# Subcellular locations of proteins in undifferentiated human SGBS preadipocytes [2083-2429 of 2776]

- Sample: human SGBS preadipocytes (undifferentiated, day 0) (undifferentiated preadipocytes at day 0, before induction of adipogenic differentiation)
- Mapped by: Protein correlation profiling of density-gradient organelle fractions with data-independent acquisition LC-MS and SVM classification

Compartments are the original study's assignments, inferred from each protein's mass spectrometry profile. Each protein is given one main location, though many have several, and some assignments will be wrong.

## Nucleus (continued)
Nuclear pore complex protein Nup205 (NUP205) [Q92621]; Nuclear pore complex protein Nup214 (NUP214) [A0A494C1F2]; Nucleoporin NUP35 (NUP35) [Q8NFH5]; Nucleoporin Nup37 (NUP37) [Q8NFH4]; Nucleoporin Nup43 (NUP43) [Q8NFH3]; Nucleoporin p54 (NUP54) [Q7Z3B4]; Nuclear pore complex protein Nup85 (NUP85) [Q9BW27]; Nuclear pore complex protein Nup88 (NUP88) [Q99567]; Nuclear pore complex protein Nup93 (NUP93) [Q8N1F7]; Nuclear pore complex protein Nup98-Nup96 (NUP98) [P52948]; OCIA domain-containing protein 2 (OCIAD2) [Q56VL3]: UniProt's location: endosome and mitochondrion; Origin recognition complex subunit 5 (ORC5) [O43913]; ORM1-like protein 3 (ORMDL3) [Q8N138]: UniProt's location: endoplasmic reticulum; PAN2-PAN3 deadenylation complex subunit PAN3 (PAN3) [A0A0C4DFZ9]; Poly(A)-specific ribonuclease PARN (PARN) [O95453]; Poly [ADP-ribose] polymerase 1 (PARP1) [P09874]; Protein polybromo-1 (PBRM1) [Q86U86]; Pre-B-cell leukemia transcription factor 1 (PBX1) [P40424]; mRNA (2'-O-methyladenosine-N(6)-)-methyltransferase (PCIF1) [Q9H4Z3]; Choline-phosphate cytidylyltransferase A (PCYT1A) [P49585]; Protein RRP5 homolog (PDCD11) [A0A3B3IUD7]; Platelet-derived growth factor D (PDGFD) [Q9GZP0]: UniProt's location: secreted; PDZ and LIM domain protein 4 (PDLIM4) [P50479]; PDZ and LIM domain protein 7 (PDLIM7) [Q9NR12]: UniProt's location: cytoplasm and cytoskeleton; Sister chromatid cohesion protein PDS5 homolog A (PDS5A) [Q29RF7]; Sister chromatid cohesion protein PDS5 homolog B (PDS5B) [Q9NTI5]; Proline-, glutamic acid- and leucine-rich protein 1 (PELP1) [Q8IZL8]; Pescadillo homolog (PES1) [O00541]; Phosphorylated adapter RNA export protein (PHAX) [Q9H814]; PHD finger protein 10 (PHF10) [Q8WUB8].
PHD finger protein 23 (PHF23) [Q9BUL5]; PHD finger protein 3 (PHF3) [Q92576]; PHD finger-like domain-containing protein 5A (PHF5A) [Q7RTV0]; PHD finger protein 6 (PHF6) [Q8IWS0]; PH-interacting protein (PHIP) [Q8WWQ0]; PHD and RING finger domain-containing protein 1 (PHRF1) [A0A0J9YWD5]; Plectin (PLEC) [Q15149]: UniProt's location: cytoplasm and cytoskeleton; Pleiotropic regulator 1 (PLRG1) [O43660]; Protein PML (PML) [P29590]; Bifunctional polynucleotide phosphatase/kinase (PNKP) [Q96T60]; Pinin (PNN) [Q9H307]; Pogo transposable element with ZNF domain (POGZ) [Q7Z3K3]; DNA polymerase delta subunit 2 (POLD2) [A0A087WWF6]; Polymerase delta-interacting protein 3 (POLDIP3) [Q9BY77]; DNA-directed RNA polymerases I and III subunit RPAC1 (POLR1C) [O15160]; DNA-directed RNA polymerase I subunit RPA49 (POLR1E) [Q9GZS1]; DNA-directed RNA polymerase II subunit RPB1 (POLR2A) [P24928]; DNA-directed RNA polymerase II subunit RPB3 (POLR2C) [P19387]; DNA-directed RNA polymerases I, II, and III subunit RPABC1 (POLR2E) [A0A0A0MQR7]; DNA-directed RNA polymerase II subunit RPB7 (POLR2G) [P62487]; DNA-directed RNA polymerases I, II, and III subunit RPABC3 (POLR2H) [P52434]; DNA-directed RNA polymerases I, II, and III subunit RPABC5 (POLR2L) [P62875]; DNA-directed RNA polymerase III subunit RPC1 (POLR3A) [O14802]; Ribonucleases P/MRP protein subunit POP1 (POP1) [Q99575]; Ribonuclease P protein subunit p29 (POP4) [O95707]; Ribonuclease P protein subunit p20 (POP7) [O75817]; POTE ankyrin domain family member J (POTEJ) [P0CG39]; Protein PPAN-P2RY11 (PPAN-P2RY11) [A0A0A6YYI3]; Periphilin-1 (PPHLN1) [Q8NEY8]; Peptidyl-prolyl cis-trans isomerase G (PPIG) [Q13427].
Peptidyl-prolyl cis-trans isomerase H (PPIH) [O43447]; Peptidyl-prolyl cis-trans isomerase-like 4 (PPIL4) [Q8WUA2]; Protein phosphatase 1G (PPM1G) [O15355]: UniProt's location: cytoplasm and membrane; Serine/threonine-protein phosphatase 1 regulatory subunit 10 (PPP1R10) [Q96QC0]; Nuclear inhibitor of protein phosphatase 1 (PPP1R8) [Q12972]; Serine/threonine-protein phosphatase 4 regulatory subunit 3A (PPP4R3A) [Q6IN85]; Peptidylprolyl isomerase domain and WD repeat-containing protein 1 (PPWD1) [Q96BP3]; Proline-rich protein PRCC (PRCC) [Q92733]; DNA-dependent protein kinase catalytic subunit (PRKDC) [P78527]; Protein arginine N-methyltransferase 1 (PRMT1) [Q99873]; Protein arginine N-methyltransferase 6 (PRMT6) [A0A3B3ITK4]; Serine/threonine-protein kinase PRP4 homolog (PRP4K) [Q13523]; U4/U6 small nuclear ribonucleoprotein Prp31 (PRPF31) [Q8WWY3]; U4/U6 small nuclear ribonucleoprotein Prp4 (PRPF4) [O43172]; Pre-mRNA-processing factor 40 homolog A (PRPF40A) [O75400]; Pre-mRNA-processing factor 6 (PRPF6) [O94906]; Pre-mRNA-processing-splicing factor 8 (PRPF8) [Q6P2Q9]; PC4 and SFRS1-interacting protein (PSIP1) [O75475]; Proteasome activator complex subunit 3 (PSME3) [P61289]; PSME3-interacting protein (PSME3IP1) [Q9GZU8]; Prostaglandin E synthase (PTGES) [O14684]: UniProt's location: membrane and cytoplasm; Pumilio homolog 3 (PUM3) [Q15397]; tRNA pseudouridine synthase Pus10 (PUS10) [Q3MIT2]; KH domain-containing RNA-binding protein QKI (QKI) [Q96PU8]; Transcriptional regulator QRICH1 (QRICH1) [Q2TAL8]; Rab11 family-interacting protein 5 (RAB11FIP5) [A0A1B0GTL5]; DNA repair protein RAD50 (RAD50) [Q92878]; RALY heterogeneous nuclear ribonucleoprotein (RALY) [Q5QPL9]; RNA guanine-N7 methyltransferase activating subunit (RAMAC) [Q9BTL3]; E3 SUMO-protein ligase RanBP2 (RANBP2) [P49792].
Ran-binding protein 3 (RANBP3) [Q9H6Z4]; Ran-binding protein 6 (RANBP6) [O60518]; Ran GTPase-activating protein 1 (RANGAP1) [P46060]; Ribonucleoprotein PTB-binding 1 (RAVER1) [A0A087WZ13]; Histone-binding protein RBBP4 (RBBP4) [Q09028]; Histone-binding protein RBBP7 (RBBP7) [Q16576]; RNA binding protein fox-1 homolog 2 (RBFOX2) [O43251]; RNA-binding protein 12 (RBM12) [Q9NTZ6]; RNA-binding protein 12B (RBM12B) [Q8IXT5]; RNA-binding protein 14 (RBM14) [Q96PK6]; RNA-binding protein 15 (RBM15) [A0A087WWP4]; RNA-binding protein 25 (RBM25) [P49756]; RNA-binding protein 26 (RBM26) [A0A087X0H9]; RNA-binding protein 28 (RBM28) [Q9NW13]; RNA-binding protein 34 (RBM34) [P42696]; RNA-binding protein 39 (RBM39) [Q14498]; RNA-binding protein 5 (RBM5) [P52756]; RNA-binding protein 6 (RBM6) [P78332]; RNA-binding motif protein, X chromosome (RBMX) [P38159]; Recombining binding protein suppressor of hairless (RBPJ) [Q06330]; Regulator of chromosome condensation (RCC1) [P18754]; RNA terminal phosphate cyclase like 1 (RCL1) [Q5VZU3]; ATP-dependent DNA helicase Q1 (RECQL) [P46063]; RNA exonuclease 4 (REXO4) [Q9GZR2]; Replication factor C subunit 3 (RFC3) [P40938]; Replication factor C subunit 4 (RFC4) [P35249]; Replication factor C subunit 5 (RFC5) [P40937]; Regulator of G-protein signaling 3 (RGS3) [P49796]; Telomere-associated protein RIF1 (RIF1) [Q5UIP0]; E3 ubiquitin-protein ligase RING1 (RING1) [Q06587].
Ribosomal oxygenase 1 (RIOX1) [Q9H6W3]; E3 ubiquitin-protein ligase RING2 (RNF2) [Q99496]; Ring finger protein 220 (RNF220) [Q5TDE7]; mRNA cap guanine-N(7) methyltransferase (RNMT) [O43148]; RNA-binding region-containing protein 3 (RNPC3) [Q96LT9]; RNA-binding protein with serine-rich domain 1 (RNPS1) [Q15287]; Replication protein A 70 kDa DNA-binding subunit (RPA1) [P27694]; Replication protein A 32 kDa subunit (RPA2) [P15927]; Replication protein A 14 kDa subunit (RPA3) [P35244]; Ribosome production factor 1 (RPF1) [Q9H9Y2]; Ribosome production factor 2 homolog (RPF2) [Q9H7B2]; Ribosomal protein uL30-like (RPL7L1) [Q6DKI1]; Ribonuclease P protein subunit p14 (RPP14) [O95059]; Ribonuclease P protein subunit p25 (RPP25) [Q9BUL9]; Ribonuclease P protein subunit p30 (RPP30) [P78346]; Ribonuclease P protein subunit p38 (RPP38) [P78345]; Ribonuclease P protein subunit p40 (RPP40) [O75818]; Regulation of nuclear pre-mRNA domain-containing protein 1A (RPRD1A) [Q96P16]; Regulation of nuclear pre-mRNA domain-containing protein 1B (RPRD1B) [Q9NQG5]; Regulation of nuclear pre-mRNA domain-containing protein 2 (RPRD2) [Q5VT52]; Ribosomal RNA processing protein 1 homolog A (RRP1) [P56182]; RRP12-like protein (RRP12) [Q5JTH9]; Ribosomal RNA processing protein 1 homolog B (RRP1B) [Q14684]; Ribosomal RNA-processing protein 8 (RRP8) [O43159]; U3 small nucleolar RNA-interacting protein 2 (RRP9) [O43818]; Remodeling and spacing factor 1 (RSF1) [Q96T23]; Ribosomal L1 domain-containing protein 1 (RSL1D1) [O76021]; RNA polymerase-associated protein RTF1 homolog (RTF1) [Q92541]; Runt-related transcription factor 1 (RUNX1) [Q01196]; Retinoid X receptor beta (RXRB) [A0A0G2JKR7].
Scaffold attachment factor B2 (SAFB2) [Q14151]; Sin3A associated protein 130 (SAP130) [A0A2R8YDB8]; Histone deacetylase complex subunit SAP18 (SAP18) [O00422]; SAP30-binding protein (SAP30BP) [Q9UHR5]; SAP domain-containing ribonucleoprotein (SARNP) [P82979]; U4/U6.U5 tri-snRNP-associated protein 1 (SART1) [O43290]; Spliceosome associated factor 3, U4/U6 recycling protein (SART3) [A0A499FI31]; Protein SCAF11 (SCAF11) [Q99590]; SR-related and CTD-associated factor 4 (SCAF4) [O95104]; SR-related CTD associated factor 8 (SCAF8) [A0A0A0MT33]; Protein SDA1 homolog (SDAD1) [Q9NVU7]; Nucleoporin SEH1 (SEH1L) [Q96EE3]; Protein SET (SET) [Q01105]; Histone-lysine N-methyltransferase SETDB1 (SETDB1) [Q15047]; Probable helicase senataxin (SETX) [Q7Z333]; Splicing factor 1 (SF1) [Q15637]; Splicing factor 3A subunit 1 (SF3A1) [Q15459]; Splicing factor 3A subunit 2 (SF3A2) [Q15428]; Splicing factor 3A subunit 3 (SF3A3) [Q12874]; Splicing factor 3B subunit 1 (SF3B1) [O75533]; Splicing factor 3B subunit 2 (SF3B2) [Q13435]; Splicing factor 3B subunit 3 (SF3B3) [Q15393]; Splicing factor 3B subunit 5 (SF3B5) [Q9BWJ5]; Splicing factor, proline- and glutamine-rich (SFPQ) [P23246]; Splicing factor, suppressor of white-apricot homolog (SFSWAP) [Q12872]; Paired amphipathic helix protein Sin3a (SIN3A) [Q96ST3]; Signal-induced proliferation-associated 1-like protein 1 (SIPA1L1) [O43166]: UniProt's location: cytoplasm and cytoskeleton; NAD-dependent protein deacetylase sirtuin-1 (SIRT1) [Q96EB6]; Kanadaptin (SLC4A1AP) [Q9BWU0]; Schlafen family member 11 (SLFN11) [Q7Z7L1].
Schlafen family member 5 (SLFN5) [Q08AF3]; SWI/SNF-related matrix-associated actin-dependent regulator of chromatin subfamily A member 1 (SMARCA1) [P28370]; SWI/SNF-related matrix-associated actin-dependent regulator of chromatin subfamily A member 2 (SMARCA2) [P51531]; SWI/SNF related BAF chromatin remodeling complex subunit ATPase 4 (SMARCA4) [A0A2R8Y440]; SWI/SNF-related matrix-associated actin-dependent regulator of chromatin subfamily A member 5 (SMARCA5) [O60264]; SWI/SNF-related matrix-associated actin-dependent regulator of chromatin subfamily B member 1 (SMARCB1) [Q12824]; SWI/SNF complex subunit SMARCC1 (SMARCC1) [Q92922]; SWI/SNF complex subunit SMARCC2 (SMARCC2) [Q8TAQ2]; SWI/SNF-related matrix-associated actin-dependent regulator of chromatin subfamily D member 2 (SMARCD2) [Q92925]; SWI/SNF-related matrix-associated actin-dependent regulator of chromatin subfamily E member 1 (SMARCE1) [A0A2R8YES3]; Structural maintenance of chromosomes protein 1A (SMC1A) [Q14683]; Structural maintenance of chromosomes protein 5 (SMC5) [Q8IY18]; Structural maintenance of chromosomes protein 6 (SMC6) [Q96SB8]; Survival of motor neuron-related-splicing factor 30 (SMNDC1) [O75940]; Sphingomyelin phosphodiesterase 4 (SMPD4) [Q9NXE4]; Smoothelin (SMTN) [P53814]: UniProt's location: cytoplasm and cytoskeleton; WD40 repeat-containing protein SMU1 (SMU1) [Q2TAY7]; U5 small nuclear ribonucleoprotein 200 kDa helicase (SNRNP200) [O75643]; U4/U6.U5 small nuclear ribonucleoprotein 27 kDa protein (SNRNP27) [Q8WVK2]; U5 small nuclear ribonucleoprotein 40 kDa protein (SNRNP40) [Q96DI7]; U1 small nuclear ribonucleoprotein 70 kDa (SNRNP70) [P08621]; U1 small nuclear ribonucleoprotein A (SNRPA) [P09012]; U2 small nuclear ribonucleoprotein A' (SNRPA1) [P09661]; Small nuclear ribonucleoprotein-associated proteins B and B' (SNRPB) [P14678]; U2 small nuclear ribonucleoprotein B'' (SNRPB2) [P08579]; U1 small nuclear ribonucleoprotein C (SNRPC) [A0A0A0MRR7]; Small nuclear ribonucleoprotein Sm D1 (SNRPD1) [P62314]; Small nuclear ribonucleoprotein Sm D2 (SNRPD2) [P62316]; Small nuclear ribonucleoprotein Sm D3 (SNRPD3) [P62318]; Small nuclear ribonucleoprotein E (SNRPE) [P62304].
Small nuclear ribonucleoprotein F (SNRPF) [P62306]; Small nuclear ribonucleoprotein G (SNRPG) [P62308]; NHP2-like protein 1 (SNU13) [A0A3B3IUA2]; SNW domain-containing protein 1 (SNW1) [Q13573]; Transcription factor Sp1 (SP1) [P08047]; Nuclear autoantigen Sp-100 (SP100) [P23497]; Sp3 transcription factor (SP3) [A0A494C070]; 28S rRNA (uridine-N(3))-methyltransferase (SPOUT1) [Q5T280]; Protein SPT2 homolog (SPTY2D1) [Q68D10]; Splicing regulatory glutamine/lysine-rich protein 1 (SREK1) [Q8WXA9]; Serine/arginine repetitive matrix protein 1 (SRRM1) [Q8IYB3]; Serrate RNA effector molecule homolog (SRRT) [Q9BXP5]; Serine/arginine-rich splicing factor 1 (SRSF1) [Q07955]; Serine/arginine-rich splicing factor 10 (SRSF10) [O75494]; Serine/arginine-rich splicing factor 11 (SRSF11) [Q05519]; Serine/arginine-rich splicing factor 2 (SRSF2) [Q01130]; Serine/arginine-rich splicing factor 3 (SRSF3) [P84103]; Serine/arginine-rich splicing factor 4 (SRSF4) [Q08170]; Serine/arginine-rich splicing factor 5 (SRSF5) [Q13243]; Serine and arginine rich splicing factor 6 (SRSF6) [A0A590UJK4]; Serine and arginine rich splicing factor 7 (SRSF7) [A0A0B4J1Z1]; Serine/arginine-rich splicing factor 9 (SRSF9) [Q13242]; Lupus La protein (SSB) [P05455]; Single-stranded DNA-binding protein 3 (SSBP3) [A0A087WVT6]; FACT complex subunit SSRP1 (SSRP1) [Q08945]; Cohesin subunit SA-1 (STAG1) [Q8WVM7]; Small ubiquitin-related modifier 1 (SUMO1) [P63165]; SUN domain-containing protein 1 (SUN1) [O94901]; Transcription elongation factor SPT4 (SUPT4H1) [P63272]; Transcription elongation factor SPT5 (SUPT5H) [O00267].
Surfeit locus protein 2 (SURF2) [Q15527]; Polycomb protein SUZ12 (SUZ12) [Q15022]; Nesprin-3 (SYNE3) [Q6ZMZ3]; Transcription initiation factor TFIID subunit 12 (TAF12) [Q16514]; TATA-binding protein-associated factor 2N (TAF15) [Q92804]; Transcription initiation factor TFIID subunit 2 (TAF2) [Q6P1X5]; Transcription initiation factor TFIID subunit 6 (TAF6) [P49848]; Transcription initiation factor TFIID subunit 9 (TAF9) [Q16594]; TAR DNA-binding protein 43 (TARDBP) [A0A087WYY0]; Transcription activation suppressor (TASOR) [A0A087X0F1]; F-box-like/WD repeat-containing protein TBL1XR1 (TBL1XR1) [Q9BZK7]; Transducin beta-like protein 3 (TBL3) [Q12788]; Transcription elongation regulator 1 (TCERG1) [O14776]; Transcription factor 12 (TCF12) [Q99081]; Treacle protein (TCOF1) [Q13428]; Tyrosyl-DNA phosphodiesterase 1 (TDP1) [Q9NUW8]; THO complex subunit 2 (THOC2) [Q8NI27]; THO complex subunit 3 (THOC3) [Q96J01]; THO complex subunit 5 (THOC5) [Q13769]; THO complex subunit 6 (THOC6) [Q86W42]; THO complex subunit 7 (THOC7) [Q6I9Y2]; Tubulointerstitial nephritis antigen-like (TINAGL1) [Q9GZM7]: UniProt's location: secreted; Serine/threonine-protein kinase tousled-like 2 (TLK2) [Q86UE8]; Protein kish-A (TMEM167A) [Q8TBQ9]: UniProt's location: Golgi; Transmembrane protein 276 (TMEM276) [P0DTL5]: UniProt's location: membrane; Tankyrase 1 binding protein 1 (TNKS1BP1) [A0A2R8Y5C4]; Tensin-1 (TNS1) [A0A2R8Y4T1]; Target of EGR1 protein 1 (TOE1) [Q96GM8]; DNA topoisomerase 2-beta (TOP2B) [Q02880]; Torsin-1A-interacting protein 1 (TOR1AIP1) [Q5JTV8].
TOX high mobility group box family member 4 (TOX4) [O94842]; TP53-binding protein 1 (TP53BP1) [Q12888]; Nucleoprotein TPR (TPR) [P12270]; Transformer-2 protein homolog alpha (TRA2A) [Q13595]; Transformer-2 protein homolog beta (TRA2B) [P62995]; Transcription intermediary factor 1-beta (TRIM28) [Q13263]; Transformation/transcription domain-associated protein (TRRAP) [Q9Y4A5]; Pseudouridylate synthase TRUB1 (TRUB1) [Q8WWH5]; Testis-specific Y-encoded-like protein 1 (TSPYL1) [Q9H0U9]; U5 small nuclear ribonucleoprotein TSSC4 (TSSC4) [Q9Y5U2]; Speckle targeted PIP5K1A-regulated poly(A) polymerase (TUT1) [Q9H6E5]; Splicing factor U2AF 65 kDa subunit (U2AF2) [P26368]; U2 snRNP-associated SURP motif-containing protein (U2SURP) [O15042]; E3 ubiquitin-protein ligase UBR5 (UBR5) [O95071]; Cytochrome b-c1 complex subunit 7 (UQCRB) [P14927]: UniProt's location: mitochondrion; Nucleolar pre-ribosomal-associated protein 1 (URB1) [O60287]; Ubiquitin carboxyl-terminal hydrolase 11 (USP11) [P51784]; Ubiquitin carboxyl-terminal hydrolase 17-like protein 24 (USP17L24) [Q0WX57]; Ubiquitin carboxyl-terminal hydrolase (USP3) [Q6JHV3]; Ubiquitin carboxyl-terminal hydrolase 39 (USP39) [A0A087X1B2]; Ubiquitin carboxyl-terminal hydrolase 40 (USP40) [Q9NVE5]; Ubiquitin carboxyl-terminal hydrolase 7 (USP7) [A0A669KBL1]; U3 small nucleolar RNA-associated protein 14 homolog A (UTP14A) [Q9BVJ6]; U3 small nucleolar RNA-associated protein 15 homolog (UTP15) [Q8TED0]; U3 small nucleolar RNA-associated protein 25 homolog (UTP25) [Q68CQ4]; U3 small nucleolar RNA-associated protein 4 homolog (UTP4) [Q969X6]; UV-stimulated scaffold protein A (UVSSA) [Q2YD98]; Vascular endothelial zinc finger 1 (VEZF1) [Q14119]; Vimentin (VIM) [P08670]; WW domain-containing adapter protein with coiled-coil (WAC) [Q9BTA9].
WD repeat and HMG-box DNA-binding protein 1 (WDHD1) [O75717]; WD repeat-containing protein 18 (WDR18) [A0A0A0MQU0]; pre-mRNA 3' end processing protein WDR33 (WDR33) [Q9C0J8]; tRNA (guanine-N(7)-)-methyltransferase non-catalytic subunit WDR4 (WDR4) [P57081]; WD repeat-containing protein 43 (WDR43) [Q15061]; WD repeat-containing protein 46 (WDR46) [O15213]; WD repeat-containing protein 5 (WDR5) [P61964]; WD repeat-containing protein 74 (WDR74) [Q6RFH5]; WD repeat-containing protein 82 (WDR82) [Q6UXN9]; Bifunctional 3'-5' exonuclease/ATP-dependent helicase WRN (WRN) [Q14191]; Pre-mRNA-splicing regulator WTAP (WTAP) [Q15007]; Pre-mRNA-splicing factor SYF1 (XAB2) [Q9HCS7]; DNA repair protein XRCC1 (XRCC1) [P18887]; X-ray repair cross-complementing protein 5 (XRCC5) [P13010]; 5'-3' exoribonuclease 2 (XRN2) [Q9H0D6]; YEATS domain-containing protein 4 (YEATS4) [O95619]; YTH domain-containing protein 1 (YTHDC1) [Q96MU7]; Transcriptional repressor protein YY1 (YY1) [P25490]; Zinc finger and BTB domain-containing protein 7A (ZBTB7A) [O95365]; Zinc finger CCCH domain-containing protein 11A (ZC3H11A) [O75152]; Zinc finger CCCH domain-containing protein 13 (ZC3H13) [Q5T200]; Zinc finger CCCH domain-containing protein 14 (ZC3H14) [Q6PJT7]; Zinc finger CCCH domain-containing protein 18 (ZC3H18) [Q86VM9]; Zinc finger C3HC-type protein 1 (ZC3HC1) [Q86WB0]; Zinc finger CCHC domain-containing protein 7 (ZCCHC7) [Q8N3Z6]; Zinc finger CCHC domain-containing protein 8 (ZCCHC8) [Q6NZY4]; Zinc finger CCHC-type and RNA-binding motif-containing protein 1 (ZCRB1) [Q8TBF4]; E3 ubiquitin-protein ligase ZFP91 (ZFP91-CNTF) [A0A0A6YYC7]; Zinc finger RNA-binding protein (ZFR) [Q96KR1]; Zinc finger FYVE domain-containing protein 26 (ZFYVE26) [Q68DK2]: UniProt's location: cytoplasm and cytoskeleton.
Zinc fingers and homeoboxes protein 3 (ZHX3) [Q9H4I2]; Zinc finger protein with KRAB and SCAN domains 1 (ZKSCAN1) [P17029]; Zinc finger matrin-type protein 2 (ZMAT2) [Q96NC0]; Zinc finger MYM-type protein 3 (ZMYM3) [Q14202]; Zinc finger MYND domain-containing protein 11 (ZMYND11) [A0A0D9SGD6]; BUB3-interacting and GLEBS motif-containing protein ZNF207 (ZNF207) [O43670]; DBIRD complex subunit ZNF326 (ZNF326) [Q5BKZ1]; Zinc finger protein 512 (ZNF512) [Q96ME7]; Zinc finger protein 574 (ZNF574) [A0A0C4DFM2]; Zinc finger HIT domain-containing protein 1 (ZNHIT1) [O43257]; Zinc finger Ran-binding domain-containing protein 2 (ZRANB2) [O95218].

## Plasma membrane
Leucine-rich repeat-containing protein 57 (A0A3B3ISV5); Phospholipid-transporting ATPase ABCA1 (ABCA1) [O95477]; Multidrug resistance-associated protein 1 (ABCC1) [P33527]; ATP-binding cassette sub-family C member 10 (ABCC10) [Q5T3U5]; Angiotensin-converting enzyme (ACE) [A0A0A0MSN4]; Activin receptor type-1 (ACVR1) [Q04771].